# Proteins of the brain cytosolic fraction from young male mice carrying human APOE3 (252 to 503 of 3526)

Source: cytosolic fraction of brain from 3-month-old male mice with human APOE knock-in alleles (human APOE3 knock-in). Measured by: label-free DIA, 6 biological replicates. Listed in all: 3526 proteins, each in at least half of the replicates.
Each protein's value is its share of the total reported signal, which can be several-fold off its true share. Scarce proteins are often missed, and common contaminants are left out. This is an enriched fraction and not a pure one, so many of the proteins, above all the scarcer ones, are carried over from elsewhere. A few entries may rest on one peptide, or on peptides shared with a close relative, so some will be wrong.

252. Synj1, Synaptojanin-1: 0.058%, usual location: cytoplasm and perinuclear region
253. Cadps, Calcium-dependent secretion activator 1: 0.058%, usual location: synapse and cytoplasmic vesicle
254. Rpl27a, Large ribosomal subunit protein uL15: 0.057%, usual location: cytoplasm
255. Epb41l3, Band 4.1-like protein 3: 0.057%, usual location: cytoplasm and cytoskeleton
256. Pgp, Glycerol-3-phosphate phosphatase: 0.057%
257. Psma1, Proteasome subunit alpha type-1: 0.057%, usual location: cytoplasm and nucleus
258. Ran, GTP-binding nuclear protein Ran: 0.057%, usual location: nucleus and cytoplasm
259. Actr3, Actin-related protein 3: 0.057%, usual location: cytoplasm and cytoskeleton
260. Ola1, Obg-like ATPase 1: 0.056%, usual location: cytoplasm and nucleus
261. Dync1h1, Cytoplasmic dynein 1 heavy chain 1: 0.056%, usual location: cytoplasm and cytoskeleton
262. Oxct1, Succinyl-CoA:3-ketoacid coenzyme A transferase 1, mitochondrial: 0.056%, usual location: mitochondrion
263. Necap1, Adaptin ear-binding coat-associated protein 1: 0.056%, usual location: cytoplasmic vesicle and clathrin-coated vesicle membrane
264. Fkbp2, Peptidyl-prolyl cis-trans isomerase FKBP2: 0.056%, usual location: endoplasmic reticulum
265. Ptpa, Serine/threonine-protein phosphatase 2A activator: 0.056%, usual location: cytoplasm and nucleus
266. Etfa, Electron transfer flavoprotein subunit alpha, mitochondrial: 0.056%, usual location: mitochondrion
267. Akr1b1, Aldo-keto reductase family 1 member B1: 0.056%, usual location: cytoplasm
268. Acp1, Low molecular weight phosphotyrosine protein phosphatase: 0.055%, usual location: cytoplasm
269. Tnr, Tenascin-R: 0.055%, usual location: secreted and extracellular space
270. Grhpr, Glyoxylate reductase/hydroxypyruvate reductase: 0.055%
271. Capzb, F-actin-capping protein subunit beta: 0.055%, usual location: cytoplasm and cytoskeleton
272. Epb41l1, Band 4.1-like protein 1: 0.055%, usual location: cytoplasm and cytoskeleton
273. Eef1b, Elongation factor 1-beta: 0.055%
274. Bcan, Brevican core protein: 0.055%, usual location: secreted and extracellular space
275. Pygm, Glycogen phosphorylase, muscle form: 0.055%
276. Ptprz1, Receptor-type tyrosine-protein phosphatase zeta: 0.055%, usual location: cell membrane and secreted
277. Cct4, T-complex protein 1 subunit delta: 0.054%, usual location: cytoplasm and melanosome
278. Hspa5, Endoplasmic reticulum chaperone BiP: 0.054%, usual location: endoplasmic reticulum and melanosome
279. Ddx39b, Spliceosome RNA helicase Ddx39b: 0.054%, usual location: nucleus and cytoplasm
280. Hnrnpk, Heterogeneous nuclear ribonucleoprotein K: 0.054%, usual location: cytoplasm and nucleus
281. Adh5, Alcohol dehydrogenase class-3: 0.054%, usual location: cytoplasm
282. Ppp3r1, Calcineurin subunit B type 1: 0.054%, usual location: cytoplasm and cytosol
283. St13, Hsc70-interacting protein: 0.053%, usual location: cytoplasm
284. Pura, Transcriptional activator protein Pur-alpha: 0.053%, usual location: nucleus
285. Akr1a1, Aldo-keto reductase family 1 member A1: 0.053%, usual location: cytoplasm and cytosol
286. Atp6v1h, V-type proton ATPase subunit H: 0.053%, usual location: cytoplasmic vesicle and clathrin-coated vesicle membrane
287. Aldh1l1, Cytosolic 10-formyltetrahydrofolate dehydrogenase: 0.053%, usual location: cytoplasm and cytosol
288. Tcp1, T-complex protein 1 subunit alpha: 0.053%, usual location: cytoplasm and cytosol
289. Gpd1l, Glycerol-3-phosphate dehydrogenase 1-like protein: 0.053%, usual location: cytoplasm
290. Pdia3, Protein disulfide-isomerase A3: 0.052%, usual location: endoplasmic reticulum and melanosome
291. Gstm5, Glutathione S-transferase Mu 5: 0.052%, usual location: cytoplasm
292. Hspa9, Stress-70 protein, mitochondrial: 0.052%, usual location: mitochondrion and nucleus
293. Etfb, Electron transfer flavoprotein subunit beta: 0.052%, usual location: mitochondrion
294. Pip5k1c, Phosphatidylinositol 4-phosphate 5-kinase type-1 gamma: 0.052%, usual location: cell membrane and endomembrane system
295. Aco1, Cytoplasmic aconitate hydratase: 0.052%, usual location: cytoplasm and cytosol
296. Psmb2, Proteasome subunit beta type-2: 0.052%, usual location: cytoplasm and nucleus
297. Pgm1, Phosphoglucomutase-1: 0.052%, usual location: cytoplasm
298. Sars1, Serine--tRNA ligase, cytoplasmic: 0.052%, usual location: cytoplasm and nucleus
299. Septin5, Septin-5: 0.051%, usual location: cytoplasm and cytoskeleton
300. Ppid, Peptidyl-prolyl cis-trans isomerase D: 0.051%, usual location: cytoplasm and nucleus
301. Eif4h, Eukaryotic translation initiation factor 4H: 0.051%, usual location: cytoplasm and perinuclear region
302. Ckmt1, Creatine kinase U-type, mitochondrial: 0.051%, usual location: mitochondrion
303. Psma6, Proteasome subunit alpha type-6: 0.051%, usual location: cytoplasm and nucleus
304. Lxn, Latexin: 0.051%, usual location: cytoplasm
305. Phf24, PHD finger protein 24: 0.051%
306. Ogdh, 2-oxoglutarate dehydrogenase complex component E1: 0.051%, usual location: mitochondrion and nucleus
307. Atp6v1c1, V-type proton ATPase subunit C 1: 0.05%, usual location: cytoplasmic vesicle and secretory vesicle
308. Rab10, Ras-related protein Rab-10: 0.05%, usual location: cytoplasmic vesicle membrane and Golgi
309. Mapk1, Mitogen-activated protein kinase 1: 0.05%, usual location: cytoplasm and cytoskeleton
310. Rpl13, Large ribosomal subunit protein eL13: 0.05%, usual location: cytoplasm
311. Acat1, Acetyl-CoA acetyltransferase, mitochondrial: 0.05%, usual location: mitochondrion
312. Blmh, Bleomycin hydrolase: 0.05%, usual location: cytoplasm and cytoplasmic granule
313. Arpc5l, Actin-related protein 2/3 complex subunit 5-like protein: 0.049%, usual location: cytoplasm and cytoskeleton
314. Pde1b, Dual specificity calcium/calmodulin-dependent 3',5'-cyclic nucleotide phosphodiesterase 1B: 0.049%, usual location: cytoplasm and cytosol
315. Cndp2, Cytosolic non-specific dipeptidase: 0.049%, usual location: cytoplasm
316. Rab5a, Ras-related protein Rab-5A: 0.049%, usual location: cell membrane and early endosome membrane
317. Dstn, Destrin: 0.048%
318. Map1b, Microtubule-associated protein 1B: 0.048%, usual location: cytoplasm and cytoskeleton
319. Vat1l, Synaptic vesicle membrane protein VAT-1 homolog-like: 0.048%
320. Scrn1, Secernin-1: 0.048%, usual location: cytoplasm
321. Cct3, T-complex protein 1 subunit gamma: 0.048%, usual location: cytoplasm
322. Prdx3, Thioredoxin-dependent peroxide reductase, mitochondrial: 0.048%, usual location: mitochondrion and cytoplasm
323. Snap47, Synaptosomal-associated protein 47: 0.047%, usual location: endomembrane system and cytoplasm
324. Actr1b, Beta-centractin: 0.047%, usual location: cytoplasm and cytoskeleton
325. Pcmt1, Protein-L-isoaspartate(D-aspartate) O-methyltransferase: 0.047%, usual location: cytoplasm and cytosol
326. Sptbn1, Spectrin beta chain, non-erythrocytic 1: 0.047%, usual location: cytoplasm and cytoskeleton
327. Pabpc1, Polyadenylate-binding protein 1: 0.047%, usual location: cytoplasm and stress granule
328. Pacsin1, Protein kinase C and casein kinase substrate in neurons protein 1: 0.047%, usual location: cytoplasm and cell projection
329. Ahcy, Adenosylhomocysteinase: 0.047%, usual location: cytoplasm and melanosome
330. Suclg1, Succinate--CoA ligase [ADP/GDP-forming] subunit alpha, mitochondrial: 0.046%, usual location: mitochondrion
331. Esd, S-formylglutathione hydrolase: 0.046%, usual location: cytoplasm and cytoplasmic vesicle
332. Hagh, Hydroxyacylglutathione hydrolase, mitochondrial: 0.046%, usual location: mitochondrion and cytoplasm
333. Rpsa, Small ribosomal subunit protein uS2: 0.046%, usual location: cell membrane and cytoplasm
334. Aldh6a1, Methylmalonate-semialdehyde/malonate-semialdehyde dehydrogenase [acylating], mitochondrial: 0.046%, usual location: mitochondrion
335. Ppp3cb, Serine/threonine-protein phosphatase 2B catalytic subunit beta isoform: 0.046%, usual location: cytoplasm
336. Dctn2, Dynactin subunit 2: 0.046%, usual location: cytoplasm and cytoskeleton
337. Ppp1r1b, Protein phosphatase 1 regulatory subunit 1B: 0.046%, usual location: cytoplasm
338. Plcb1, 1-phosphatidylinositol 4,5-bisphosphate phosphodiesterase beta-1: 0.046%, usual location: nucleus and cytoplasm
339. Ptms, Parathymosin: 0.046%
340. Pc, Pyruvate carboxylase, mitochondrial: 0.046%, usual location: mitochondrion
341. Pgm2l1, Glucose 1,6-bisphosphate synthase: 0.046%, usual location: cytoplasm and cytosol
342. Hk1, Hexokinase-1: 0.045%, usual location: mitochondrion and cytoplasm
343. Vps35, Vacuolar protein sorting-associated protein 35: 0.045%, usual location: cytoplasm and membrane
344. Ctsd, Cathepsin D: 0.045%, usual location: lysosome and melanosome
345. Aak1, AP2-associated protein kinase 1: 0.045%, usual location: cell membrane and membrane
346. Acot9, Acyl-coenzyme A thioesterase 9, mitochondrial: 0.045%, usual location: mitochondrion
347. Hnrnpa2b1, Heterogeneous nuclear ribonucleoproteins A2/B1: 0.045%, usual location: nucleus and nucleoplasm
348. Aldh5a1, Succinate-semialdehyde dehydrogenase, mitochondrial: 0.045%, usual location: mitochondrion
349. Hdhd2, Haloacid dehalogenase-like hydrolase domain-containing protein 2: 0.045%
350. Ppme1, Protein phosphatase methylesterase 1: 0.044%
351. Pcbp1, Poly(rC)-binding protein 1: 0.044%, usual location: nucleus and cytoplasm
352. Coro1a, Coronin-1A: 0.044%, usual location: cytoplasm and cytoskeleton
353. Rps25, Small ribosomal subunit protein eS25: 0.044%, usual location: cytoplasm
354. Fth1, Ferritin heavy chain: 0.044%, usual location: cytoplasm and cytoplasmic vesicle
355. Map2k1, Dual specificity mitogen-activated protein kinase kinase 1: 0.044%, usual location: cytoplasm and cytoskeleton
356. Gls, Glutaminase kidney isoform, mitochondrial: 0.044%, usual location: mitochondrion and cytoplasm
357. Rps6, Small ribosomal subunit protein eS6: 0.044%, usual location: cytoplasm and nucleus
358. Snap25, Synaptosomal-associated protein 25: 0.044%, usual location: cytoplasm and perinuclear region
359. Acly, ATP-citrate synthase: 0.043%, usual location: cytoplasm and cytosol
360. Atp6v1d, V-type proton ATPase subunit D: 0.043%, usual location: membrane and cytoplasmic vesicle
361. Sucla2, Succinate--CoA ligase [ADP-forming] subunit beta, mitochondrial: 0.043%, usual location: mitochondrion
362. Palm, Paralemmin-1: 0.043%, usual location: cell membrane and cell projection
363. Dlat, Dihydrolipoyllysine-residue acetyltransferase component of pyruvate dehydrogenase complex, mitochondrial: 0.043%, usual location: mitochondrion
364. Arpc3, Actin-related protein 2/3 complex subunit 3: 0.043%, usual location: cytoplasm and cytoskeleton
365. Psma3, Proteasome subunit alpha type-3: 0.043%, usual location: cytoplasm and nucleus
366. Cops3, COP9 signalosome complex subunit 3: 0.042%, usual location: cytoplasm and nucleus
367. Ppp2r2a, Serine/threonine-protein phosphatase 2A 55 kDa regulatory subunit B alpha isoform: 0.042%
368. Epdr1, Mammalian ependymin-related protein 1: 0.042%, usual location: lysosome and secreted
369. Eif4a2, Eukaryotic initiation factor 4A-II: 0.042%
370. Atp6v1b1, V-type proton ATPase subunit B, kidney isoform: 0.042%, usual location: apical cell membrane and basolateral cell membrane
371. Eprs1, Bifunctional glutamate/proline--tRNA ligase: 0.042%, usual location: cytoplasm and cytosol
372. Arpc5, Actin-related protein 2/3 complex subunit 5: 0.042%, usual location: cytoplasm and cytoskeleton
373. Mapre3, Microtubule-associated protein RP/EB family member 3: 0.042%, usual location: cytoplasm and cytoskeleton
374. Fau, Ubiquitin-like FUBI-ribosomal protein eS30 fusion protein: 0.042%, usual location: nucleus and cytoplasm
375. Vamp2, Vesicle-associated membrane protein 2: 0.042%, usual location: cytoplasmic vesicle and secretory vesicle
376. Ank2, Ankyrin-2: 0.042%, usual location: cytoplasm and cytoskeleton
377. Csrp1, Cysteine and glycine-rich protein 1: 0.041%, usual location: nucleus
378. Ppp1cb, Serine/threonine-protein phosphatase PP1-beta catalytic subunit: 0.041%, usual location: cytoplasm and nucleus
379. Atp5f1a, ATP synthase F(1) complex subunit alpha, mitochondrial: 0.041%, usual location: mitochondrion and cell membrane
380. Rps18, Small ribosomal subunit protein uS13: 0.041%, usual location: cytoplasm
381. Prkar2b, cAMP-dependent protein kinase type II-beta regulatory subunit: 0.041%, usual location: cytoplasm and cell membrane
382. Myh10, Myosin-10: 0.041%, usual location: cell projection and lamellipodium
383. Atp6v0c, V-type proton ATPase 16 kDa proteolipid subunit c: 0.041%, usual location: cytoplasmic vesicle and clathrin-coated vesicle membrane
384. Gsta4, Glutathione S-transferase A4: 0.041%, usual location: cytoplasm
385. Lgalsl, Galectin-related protein: 0.041%
386. Rps9, Small ribosomal subunit protein uS4: 0.041%, usual location: cytoplasm and nucleus
387. Napg, Gamma-soluble NSF attachment protein: 0.041%, usual location: membrane and Golgi
388. Dnm3, Dynamin-3: 0.041%, usual location: cytoplasm and cytoskeleton
389. Ncam1, Neural cell adhesion molecule 1: 0.041%, usual location: cell membrane
390. Cap2, Adenylyl cyclase-associated protein 2: 0.041%, usual location: cell membrane
391. Ube2l3, Ubiquitin-conjugating enzyme E2 L3: 0.041%, usual location: nucleus and cytoplasm
392. Psmc1, 26S proteasome regulatory subunit 4: 0.04%, usual location: cytoplasm and nucleus
393. Tubal3, Tubulin alpha chain-like 3: 0.04%, usual location: cytoplasm and cytoskeleton
394. Diras2, GTP-binding protein Di-Ras2: 0.04%, usual location: cell membrane
395. Txnl1, Thioredoxin-like protein 1: 0.04%, usual location: cytoplasm and nucleus
396. Rab5c, Ras-related protein Rab-5C: 0.04%, usual location: cell membrane and early endosome membrane
397. Aldh2, Aldehyde dehydrogenase, mitochondrial: 0.04%, usual location: mitochondrion
398. Nt5c, 5'(3')-deoxyribonucleotidase, cytosolic type: 0.04%, usual location: cytoplasm
399. Pitpna, Phosphatidylinositol transfer protein alpha isoform: 0.04%, usual location: cytoplasm and nucleus
400. Pfkl, ATP-dependent 6-phosphofructokinase, liver type: 0.04%, usual location: cytoplasm
401. Atp5f1b, ATP synthase F(1) complex catalytic subunit beta, mitochondrial: 0.04%, usual location: mitochondrion
402. Phyhip, Phytanoyl-CoA hydroxylase-interacting protein: 0.04%
403. Lap3, Cytosol aminopeptidase: 0.04%, usual location: cytoplasm
404. Septin3, Neuronal-specific septin-3: 0.04%, usual location: cytoplasm and cytoskeleton
405. Rps3, Small ribosomal subunit protein uS3: 0.039%, usual location: cytoplasm and nucleus
406. Rpl14, Large ribosomal subunit protein eL14: 0.039%, usual location: cytoplasm
407. Gatd3, Glutamine amidotransferase-like class 1 domain-containing protein 3, mitochondrial: 0.039%, usual location: mitochondrion
408. Gsr, Glutathione reductase, mitochondrial: 0.039%, usual location: mitochondrion and cytoplasm
409. Clta, Clathrin light chain A: 0.039%, usual location: cytoplasmic vesicle membrane and membrane
410. Rps15a, Small ribosomal subunit protein uS8: 0.039%, usual location: cytoplasm and nucleus
411. Plp1, Myelin proteolipid protein: 0.039%, usual location: cell membrane and myelin membrane
412. Pip4k2b, Phosphatidylinositol 5-phosphate 4-kinase type-2 beta: 0.039%, usual location: endoplasmic reticulum and cell membrane
413. Hnrnpu, Heterogeneous nuclear ribonucleoprotein U: 0.039%, usual location: nucleus and chromosome
414. Hsph1, Heat shock protein 105 kDa: 0.039%, usual location: cytoplasm and nucleus
415. Rab7a, Ras-related protein Rab-7a: 0.039%, usual location: cytoplasmic vesicle and phagosome membrane
416. Myo5a, Unconventional myosin-Va: 0.039%
417. Omg, Oligodendrocyte-myelin glycoprotein: 0.039%, usual location: cell membrane
418. Rpl9, Large ribosomal subunit protein uL6: 0.039%, usual location: cytoplasm
419. H2bc7, Histone H2B type 1-F/J/L: 0.039%, usual location: nucleus and chromosome
420. Fasn, Fatty acid synthase: 0.039%, usual location: cytoplasm and melanosome
421. Usp14, Ubiquitin carboxyl-terminal hydrolase 14: 0.038%, usual location: cytoplasm and cell membrane
422. Camkv, CaM kinase-like vesicle-associated protein: 0.038%, usual location: cell membrane and cytoplasmic vesicle membrane
423. Rpl22, Large ribosomal subunit protein eL22: 0.038%, usual location: cytoplasm
424. Actr1a, Alpha-centractin: 0.038%, usual location: cytoplasm and cytoskeleton
425. Cct5, T-complex protein 1 subunit epsilon: 0.038%, usual location: cytoplasm and cytoskeleton
426. Rps16, Small ribosomal subunit protein uS9: 0.038%, usual location: cytoplasm and nucleus
427. S100b, Protein S100-B: 0.038%, usual location: cytoplasm and nucleus
428. Ncan, Neurocan core protein: 0.038%, usual location: secreted
429. Pls3, Plastin-3: 0.038%, usual location: cytoplasm
430. Hnrnpd, Heterogeneous nuclear ribonucleoprotein D0: 0.038%, usual location: nucleus and cytoplasm
431. Cct7, T-complex protein 1 subunit eta: 0.038%, usual location: cytoplasm
432. Tst, Thiosulfate sulfurtransferase: 0.038%, usual location: mitochondrion
433. Glrx, Glutaredoxin-1: 0.037%, usual location: cytoplasm
434. Ap1b1, AP-1 complex subunit beta-1: 0.037%, usual location: cytoplasmic vesicle and clathrin-coated vesicle membrane
435. Tollip, Toll-interacting protein: 0.037%, usual location: cytoplasm and endosome
436. Rps14, Small ribosomal subunit protein uS11: 0.037%, usual location: cytoplasm and nucleus
437. Mapk3, Mitogen-activated protein kinase 3: 0.037%, usual location: cytoplasm and nucleus
438. Ahsa1, Activator of 90 kDa heat shock protein ATPase homolog 1: 0.036%, usual location: cytoplasm and cytosol
439. Psmb6, Proteasome subunit beta type-6: 0.036%, usual location: cytoplasm and nucleus
440. Mtpn, Myotrophin: 0.036%, usual location: cytoplasm and nucleus
441. Rpl7a, Large ribosomal subunit protein eL8: 0.036%, usual location: cytoplasm
442. Mapk10, Mitogen-activated protein kinase 10: 0.036%, usual location: cytoplasm and membrane
443. Srm, Spermidine synthase: 0.036%
444. Septin6, Septin-6: 0.036%, usual location: cytoplasm and cytoskeleton
445. Rack1, Small ribosomal subunit protein RACK1: 0.036%, usual location: cell membrane and cytoplasm
446. Taldo1, Transaldolase: 0.036%, usual location: nucleus and cytoplasm
447. Spr, Sepiapterin reductase: 0.036%, usual location: cytoplasm
448. Hspa2, Heat shock-related 70 kDa protein 2: 0.035%, usual location: cytoplasm and cytoskeleton
449. Tom1l2, TOM1-like protein 2: 0.035%
450. Lta4h, Leukotriene A-4 hydrolase: 0.035%, usual location: cytoplasm
451. Aldh1a1, Aldehyde dehydrogenase 1A1: 0.035%, usual location: cytoplasm and cytosol
452. Cdk5, Cyclin-dependent kinase 5: 0.035%, usual location: nucleus and cytoplasm
453. Hmgb1, High mobility group protein B1: 0.035%, usual location: nucleus and cytoplasm
454. Rps7, Small ribosomal subunit protein eS7: 0.035%, usual location: cytoplasm and cytoskeleton
455. Acyp1, Acylphosphatase-1: 0.034%
456. Rplp2, Large ribosomal subunit protein P2: 0.034%
457. Dtd1, D-aminoacyl-tRNA deacylase 1: 0.034%, usual location: nucleus and cytoplasm
458. Sub1, Activated RNA polymerase II transcriptional coactivator p15: 0.034%, usual location: nucleus
459. Get3, ATPase GET3: 0.034%, usual location: cytoplasm and endoplasmic reticulum
460. Nherf1, Na(+)/H(+) exchange regulatory cofactor NHE-RF1: 0.034%, usual location: cytoplasm and apical cell membrane
461. Sumo2, Small ubiquitin-related modifier 2: 0.034%, usual location: nucleus and pml body
462. Aars1, Alanine--tRNA ligase, cytoplasmic: 0.034%, usual location: cytoplasm and nucleus
463. Rpl6, Large ribosomal subunit protein eL6: 0.034%, usual location: cytoplasm and cytosol
464. Pgk2, Phosphoglycerate kinase 2: 0.034%, usual location: cytoplasm
465. Ubqln1, Ubiquilin-1: 0.034%, usual location: nucleus and cytoplasm
466. Ube2m, NEDD8-conjugating enzyme Ubc12: 0.034%
467. Glod4, Glyoxalase domain-containing protein 4: 0.034%, usual location: mitochondrion
468. Aldh7a1, Alpha-aminoadipic semialdehyde dehydrogenase: 0.034%, usual location: cytoplasm and cytosol
469. Ezr, Ezrin: 0.033%, usual location: apical cell membrane and cell projection
470. Acadl, Long-chain specific acyl-CoA dehydrogenase, mitochondrial: 0.033%, usual location: mitochondrion
471. Ppp1ca, Serine/threonine-protein phosphatase PP1-alpha catalytic subunit: 0.033%, usual location: cytoplasm and nucleus
472. Dnajc6, Auxilin: 0.033%, usual location: cytoplasmic vesicle and clathrin-coated vesicle
473. Pgrmc1, Membrane-associated progesterone receptor component 1: 0.033%, usual location: microsome membrane and endoplasmic reticulum
474. Atp6v1g2, V-type proton ATPase subunit G 2: 0.033%, usual location: melanosome and cytoplasmic vesicle
475. Psmc4, 26S proteasome regulatory subunit 6B: 0.033%, usual location: cytoplasm and nucleus
476. Cstb, Cystatin-B: 0.033%, usual location: cytoplasm
477. Cttn, Src substrate cortactin: 0.033%, usual location: cytoplasm and cytoskeleton
478. Psma4, Proteasome subunit alpha type-4: 0.033%, usual location: cytoplasm and nucleus
479. Rab2a, Ras-related protein Rab-2A: 0.033%, usual location: endoplasmic reticulum and melanosome
480. H2ac20, Histone H2A type 2-C: 0.033%, usual location: nucleus and chromosome
481. Enoph1, Enolase-phosphatase E1: 0.033%, usual location: cytoplasm and nucleus
482. Cct6a, T-complex protein 1 subunit zeta: 0.032%, usual location: cytoplasm
483. Ca8, Carbonic anhydrase-related protein: 0.032%
484. Acaa2, 3-ketoacyl-CoA thiolase, mitochondrial: 0.032%, usual location: mitochondrion
485. Prkacb, cAMP-dependent protein kinase catalytic subunit beta: 0.032%, usual location: cytoplasm and cell membrane
486. Ncl, Nucleolin: 0.032%, usual location: nucleus and nucleolus
487. Rpl7, Large ribosomal subunit protein uL30: 0.032%, usual location: cytoplasm
488. Gsto1, Glutathione S-transferase omega-1: 0.032%, usual location: cytoplasm and cytosol
489. Gps1, COP9 signalosome complex subunit 1: 0.032%, usual location: cytoplasm and nucleus
490. Tpm1, Tropomyosin alpha-1 chain: 0.032%, usual location: cytoplasm and cytoskeleton
491. Kpnb1, Importin subunit beta-1: 0.032%, usual location: cytoplasm and nucleus
492. Add1, Alpha-adducin: 0.032%, usual location: cytoplasm and cytoskeleton
493. Cap1, Adenylyl cyclase-associated protein 1: 0.032%, usual location: cell membrane
494. Rab27b, Ras-related protein Rab-27B: 0.032%, usual location: membrane and late endosome
495. Dynlrb1, Dynein light chain roadblock-type 1: 0.031%, usual location: cytoplasm and cytoskeleton
496. Rpl4, Large ribosomal subunit protein uL4: 0.031%, usual location: cytoplasm
497. Nsfl1c, NSFL1 cofactor p47: 0.031%, usual location: nucleus and Golgi
498. Ehd3, EH domain-containing protein 3: 0.031%, usual location: recycling endosome membrane and cell membrane
499. Psmd3, 26S proteasome non-ATPase regulatory subunit 3: 0.031%
500. Omp, Olfactory marker protein: 0.031%, usual location: cytoplasm
501. Ppp2ca, Serine/threonine-protein phosphatase 2A catalytic subunit alpha isoform: 0.031%, usual location: cytoplasm and nucleus
502. Psmb4, Proteasome subunit beta type-4: 0.031%, usual location: cytoplasm and nucleus
503. Mthfd1, C-1-tetrahydrofolate synthase, cytoplasmic: 0.031%, usual location: cytoplasm